**hsd17b14, 17-beta-hydroxysteroid dehydrogenase 14, Danio rerio [Q6DEH9]**

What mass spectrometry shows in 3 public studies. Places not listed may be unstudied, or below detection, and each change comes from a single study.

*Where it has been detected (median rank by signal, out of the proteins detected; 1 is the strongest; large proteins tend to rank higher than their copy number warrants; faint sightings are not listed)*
- liver [no. 1900 of 5200 (1 study)]
- larval trunk [no. 2800 of 6800 (1 study)]
- sperm [no. 2500 of 4700 (1 study)]